# CPQ, Carboxypeptidase Q in Homo sapiens [Q9Y646] (entries 1 to 223 of 446)

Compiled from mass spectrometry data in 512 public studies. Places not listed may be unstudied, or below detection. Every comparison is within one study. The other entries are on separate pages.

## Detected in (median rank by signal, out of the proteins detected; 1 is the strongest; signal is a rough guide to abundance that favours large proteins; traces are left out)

  thyroid gland — #210 of 4000 (3 studies, 180 to 400)
  thyroid — #150 of 1900 (3 studies, 120 to 180)
  cultured adipocytes — #270 of 6000 (1 study)
  articular chondrocytes — #360 of 7200 (1 study)
  feces — #130 of 610 (1 study)
  kidney tubules — #450 of 5000 (1 study)
  urine — #230 of 1100 (11 studies, middle half 210 to 320)
  feces (microbial community with Homo sapiens) — #120 of 170 (1 study)
  temporal artery — #680 of 4200 (1 study)
  articular cartilage — #660 of 3800 (2 studies, 360 to 960)
  cartilage chondrocytes — #590 of 3100 (1 study)
  cerebrospinal fluid — #300 of 780 (25 studies, middle half 240 to 320)
  kidney — #580 of 2700 (10 studies, middle half 530 to 820)
  retinal pigment epithelium — #940 of 7100 (1 study)
  aqueous humor — #320 of 740 (6 studies, 250 to 440)
  vitreous humor — #300 of 640 (3 studies, 290 to 390)
  2102Ep cells — #680 of 3200 (1 study)
  tear fluid — #640 of 2700 (4 studies, 410 to 1600)
  myospheres — #620 of 2500 (1 study)
  seminal plasma — #350 of 780 (1 study)
  semen — #440 of 1300 (2 studies, 270 to 610)
  inner annulus fibrosus — #390 of 970 (1 study)
  substantia nigra — #910 of 5000 (2 studies, 340 to 1500)
  pheochromocytoma cells — #780 of 3600 (1 study)
  synovial fibroblasts — #1000 of 6000 (1 study)
  stool — #260 of 370 (1 study)
  pancreatic islets — #920 of 4700 (3 studies, 560 to 1500)
  exocrine pancreas parenchyma — #1100 of 5900 (1 study)
  skin tumor — #1200 of 6500 (1 study)
  nucleus pulposus — #420 of 830 (1 study)
  kidney tubulointerstitium — #1200 of 6800 (1 study)
  primary hepatocytes — #1100 of 5400 (2 studies, 880 to 1300)
  NP/inner annulus fibrosus — #460 of 990 (1 study)
  trigeminal ganglion — #700 of 2300 (1 study)
  medulla-derived Silk-Ovarioids — #360 of 580 (1 study)
  sweat — #460 of 920 (2 studies, 450 to 470)
  aortic valve — #940 of 3800 (1 study)
  intestine — #770 of 2600 (1 study)
  meningioma — #710 of 2100 (1 study)
  occipital artery — #1000 of 4200 (1 study)
  endometrium — #1000 of 4000 (1 study)
  ovary — #960 of 3600 (2 studies, 940 to 990)
  cartilage — #410 of 620 (1 study)
  kidney cortex — #1100 of 4600 (2 studies, 730 to 1500)
  amniotic fluid — #690 of 1700 (2 studies, 600 to 790)
  prostate — #840 of 2500 (3 studies, 780 to 1000)
  thoracic aorta — #1400 of 6800 (1 study)
  iPSC-derived microglia — #1400 of 6500 (3 studies, 880 to 2500)
  skeletal muscle myotubes — #990 of 3400 (2 studies, 730 to 1200)
  bone marrow mesenchymal stromal cells — #1200 of 4800 (2 studies, 470 to 1900)
  dermis — #850 of 2500 (2 studies, 660 to 1000)
  blood plasma — #470 of 750 (4 studies, 270 to 630)
  choroid plexus organoids — #1400 of 6300 (1 study)
  pancreas — #1300 of 5400 (4 studies, 730 to 1900)
  tubulointerstitium — #640 of 1300 (1 study)
  mesangial cells — #1600 of 6800 (1 study)
  iPSC-derived retinal pigment epithelium — #1700 of 7600 (1 study)
  glioblastoma cells — #1600 of 7200 (3 studies, 1600 to 4300)
  tear fluid and conjunctival cells — #650 of 1100 (1 study)
  coronary artery smooth muscle cells — #1200 of 3600 (2 studies, 1200 to 1300)
  carotid atherosclerotic plaque — #1300 of 4400 (1 study)
  melanoma — #1700 of 7300 (3 studies, 1400 to 3000)
  pancreatic neuroendocrine neoplasm — #1700 of 7000 (1 study)
  cerebral cortex — #1600 of 6100 (2 studies)
  bronchoalveolar lavage fluid — #930 of 2000 (1 study)
  differentiated neurons — #1200 of 3200 (1 study)
  outer annulus fibrosus — #830 of 1500 (1 study)
  mitral valve — #1200 of 3000 (1 study)
  bone marrow stromal stem cells — #1300 of 3700 (1 study)
  bile — #990 of 2000 (2 studies, 670 to 1300)
  MEG-01 cells — #1900 of 7300 (2 studies, 1700 to 2100)
  ReN-derived astrocytes — #1100 of 2300 (1 study)
  VL-17A cells — #1800 of 6100 (1 study)
  adrenal gland — #1800 of 6300 (3 studies, 1300 to 2100)
  skin fibroblasts — #1500 of 4400 (7 studies, 960 to 2700)
  brainstem — #1500 of 4000 (1 study)
  brown adipocytes — #1300 of 3100 (1 study)
  breast tumor — #1500 of 3900 (4 studies, 720 to 2700)
  infrarenal aorta — #1100 of 2300 (1 study)
  TT cells — #2100 of 8100 (1 study)
  lentoid bodies — #2200 of 8700 (1 study)
  stem cell-derived islets — #1600 of 4700 (1 study)
  cardiac endothelial cells — #2200 of 8400 (1 study)
  iPSC-derived astrocytes — #2000 of 6800 (3 studies, 1600 to 4600)
  cardiac fibroblasts — #1500 of 3900 (1 study)
  pancreatic stroma — #1800 of 5300 (1 study)
  cytotrophoblast progenitor cells — #1300 of 2900 (1 study)
  blood outgrowth endothelial cells — #2300 of 8300 (1 study)
  seminal vesicle — #1100 of 1800 (1 study)
  anterior lens capsule — #1800 of 5500 (1 study)
  testis — #1600 of 3900 (2 studies, 1300 to 1800)
  medulla oblongata — #1400 of 2900 (1 study)
  meibomian gland carcinoma cells — #1600 of 3800 (1 study)
  iris — #1300 of 2800 (1 study)
  femoral artery — #1500 of 3600 (1 study)
  liver — #1800 of 4800 (18 studies, middle half 1600 to 2100)
  3D bone model — #1500 of 3300 (1 study)
  meninges — #1400 of 3100 (1 study)
  liver spheroids — #2000 of 5900 (1 study)
  skin — #1600 of 3700 (7 studies, 320 to 2700)
  sperm — #1900 of 5000 (3 studies, 1100 to 3100)
  exocrine pancreas — #2000 of 5800 (2 studies, 1500 to 2500)
  white matter — #1600 of 3600 (3 studies, 1000 to 2700)
  urinary bladder — #1800 of 4600 (1 study)
  HepaRG cells — #1200 of 2200 (3 studies, 870 to 1500)
  lymph node — #1200 of 2000 (1 study)
  medulloblastoma tumor — #2400 of 8300 (1 study)
  melanoma tumor — #1400 of 2700 (1 study)
  dermal fibroblasts — #2000 of 5700 (9 studies, middle half 1200 to 2200)
  breast — #2200 of 6600 (2 studies, 1500 to 2900)
  pancreatic tumor — #2500 of 8200 (2 studies, 2300 to 2700)
  paraganglioma — #1600 of 3500 (1 study)
  rectal cancer — #1700 of 4000 (1 study)
  ARPE-19 cells — #2200 of 6600 (2 studies, 1800 to 2600)
  SK-MEL-28 cells — #2800 of 11000 (1 study)
  monocyte-derived macrophages — #2100 of 5700 (7 studies, 1000 to 3000)
  induced hepatocytes — #2100 of 5900 (1 study)
  myocardium — #1500 of 2800 (1 study)
  HepAD38 cells — #1800 of 4400 (1 study)
  medulloblastoma — #2400 of 7700 (2 studies, 2400 to 2500)
  adipocytes — #1700 of 3700 (2 studies, 1200 to 2200)
  hepatocyte spheroids — #1600 of 3100 (2 studies, 1300 to 1900)
  left ventricle myocardium — #1500 of 2700 (1 study)
  soleus muscle — #2200 of 5800 (1 study)
  dental pulp stem cells — #1900 of 4400 (1 study)
  nasal mucosa — #1800 of 4000 (1 study)
  heart — #1900 of 4300 (2 studies, 1900 to 2000)
  olfactory mucosa — #1700 of 3300 (1 study)
  hepatocyte-like cells — #1700 of 3300 (1 study)
  synovial membrane — #2500 of 7000 (1 study)
  fibroblasts — #2300 of 5700 (6 studies, 1400 to 4600)
  right ventricle myocardium — #1500 of 2600 (1 study)
  THP-1 macrophages — #2200 of 5600 (4 studies, 1800 to 4800)
  liver endothelial cells — #2800 of 8400 (1 study)
  left ventricle — #2300 of 5600 (4 studies, 2000 to 3000)
  pancreatic β-like cell spheroids — #1500 of 2400 (1 study)
  adrenal medulla — #1500 of 2400 (1 study)
  iPSC-derived macrophages — #2200 of 5300 (3 studies, 1300 to 2800)
  astrocytes — #2300 of 5600 (1 study)
  right atrial appendage — #2000 of 3900 (1 study)
  skin-derived mast cells — #2000 of 4100 (1 study)
  jejunal enterocytes — #2500 of 6200 (1 study)
  cardiac microtissue — #1800 of 3300 (1 study)
  kidney tubular epithelial cells — #3100 of 9200 (1 study)
  left atrium — #2300 of 5300 (1 study)
  metastatic pancreatic ductal adenocarcinoma tumor — #2700 of 7000 (1 study)
  iPSC-derived endothelial cells — #2700 of 6700 (1 study)
  heart left ventricle — #2400 of 5500 (3 studies, 1800 to 3000)
  HFF cells infected with parasites (Toxoplasma gondii with Homo sapiens) — #2100 of 4000 (1 study)
  WI-38 cells — #1600 of 2500 (1 study)
  uterine fluid — #1600 of 2400 (1 study)
  proximal tubular epithelial cells — #2600 of 6400 (1 study)
  hepatocytes — #2000 of 3500 (7 studies, 1300 to 2300)
  kidney endothelial cells — #3100 of 8500 (1 study)
  valve interstitial cells — #2900 of 7600 (1 study)
  ovarian tumor — #2900 of 7700 (2 studies, 2800 to 3000)
  HFFF-TERT fibroblasts (Homo sapiens with human cytomegalovirus) — #2900 of 7300 (1 study)
  macrophages — #2000 of 3600 (2 studies, 1700 to 2300)
  interventricular septum — #2500 of 5400 (1 study)
  OPM-2 cells — #3100 of 8100 (1 study)
  astrocytes (Homo sapiens with Human immunodeficiency virus 1 with Severe acute respiratory syndrome coronavirus 2) — #2500 of 5600 (1 study)
  subcutaneous adipose tissue — #2400 of 4800 (2 studies, 1900 to 2800)
  jejunal mucosa — #2700 of 6400 (1 study)
  lung endothelial cells — #3200 of 8500 (1 study)
  adipose tissue mast cells — #1900 of 3000 (1 study)
  pelvis bone marrow — #2600 of 5500 (1 study)
  Merkel cell carcinoma xenograft tumor (Homo sapiens with Mus musculus) — #3600 of 11000 (1 study)
  SaOS-2 cells — #2500 of 5400 (2 studies, 990 to 4100)
  DKFZ-BT66 cells — #2600 of 5700 (1 study)
  skull — #2300 of 4200 (2 studies, 1800 to 2800)
  differentiated neural progenitor cells — #2700 of 5900 (1 study)
  colon mucosa — #2500 of 4900 (1 study)
  KGN cells — #2400 of 4600 (2 studies, 1900 to 2800)
  myoblasts (Homo sapiens with Zika virus) — #2000 of 3300 (1 study)
  HUVEC — #3300 of 8900 (2 studies, 3000 to 3600)
  microglia — #3000 of 7200 (1 study)
  teratoma — #2100 of 3400 (1 study)
  right atrium — #2600 of 5200 (2 studies, 2300 to 2900)
  HFFF-TERT fibroblasts (Homo sapiens with Human betaherpesvirus 5) — #3000 of 7000 (2 studies, 2900 to 3200)
  astrocytes (Homo sapiens with Severe acute respiratory syndrome coronavirus 2) — #2700 of 5600 (1 study)
  HFF-1 cells — #3100 of 7200 (2 studies, 2600 to 3600)
  fibroblasts (Homo sapiens with Human betaherpesvirus 5) — #3000 of 6900 (1 study)
  lung adenocarcinoma cells — #3100 of 7100 (2 studies, 2400 to 3800)
  HepG2 cells — #3100 of 7200 (15 studies, middle half 2900 to 3800)
  T47D cells — #2800 of 5800 (2 studies, 2500 to 3100)
  MV4-11 cells — #3100 of 7000 (4 studies, 1600 to 5100)
  myoblasts — #2100 of 3400 (1 study)
  lung — #3400 of 8800 (3 studies, 2800 to 4200)
  blood neutrophils — #2400 of 4200 (6 studies, 1800 to 2700)
  aortic endothelial cells — #3400 of 8600 (1 study)
  Hs 578T cells — #2800 of 5600 (2 studies, 1900 to 3600)
  LP-1 cells — #3300 of 8100 (1 study)
  midbrain organoids — #2900 of 6300 (1 study)
  colon — #2600 of 4800 (3 studies, 2200 to 4500)
  WM239A cells — #3100 of 7200 (1 study)
  brain — #2700 of 5100 (2 studies, 2600 to 2700)
  fibroblasts (Homo sapiens with human cytomegalovirus) — #3000 of 6600 (1 study)
  MOLM-13 cells — #3300 of 7600 (2 studies, 2400 to 4100)
  granulosa cells — #2500 of 4600 (3 studies, 2200 to 2700)
  skin mast cells — #2000 of 2900 (1 study)
  liver metastasis — #3200 of 7000 (1 study)
  endothelial colony forming cells — #3400 of 8300 (1 study)
  neutrophils — #2300 of 3800 (2 studies, 1600 to 3100)
  HFF-1 cells (Homo sapiens with Human betaherpesvirus 5) — #2700 of 5100 (1 study)
  iPSC-derived midbrain dopaminergic neurons — #3200 of 6800 (2 studies, 3000 to 3300)
  dentate gyrus — #2700 of 4900 (1 study)
  vertebra — #2900 of 5700 (1 study)
  mesenchymal stem cells — #2800 of 5100 (4 studies, 1300 to 4500)
  HFFF2 cells — #3200 of 6700 (1 study)
  skull bone marrow — #2600 of 4300 (1 study)
  frontal cortex — #2600 of 4100 (3 studies)
  colorectal adenoma — #3200 of 6300 (2 studies, 3100 to 3300)
  placenta barrier model — #3400 of 7000 (1 study)
  iPSC-derived myoblasts — #3000 of 5700 (1 study)
  SET-2 cells — #3100 of 5900 (1 study)
  occipital cortex — #2500 of 3800 (1 study)
  colorectal tumor — #3600 of 8000 (2 studies, 3400 to 3900)
  SK-OV-3 cells — #2800 of 4800 (1 study)
  prefrontal cortex — #3000 of 5100 (2 studies, 1000 to 4900)
  MM1 cells — #3200 of 5900 (1 study)
  Caco-2 cells — #3000 of 5200 (1 study)
  myotubes — #2900 of 4800 (1 study)
  osteosarcoma cells — #3500 of 7100 (1 study)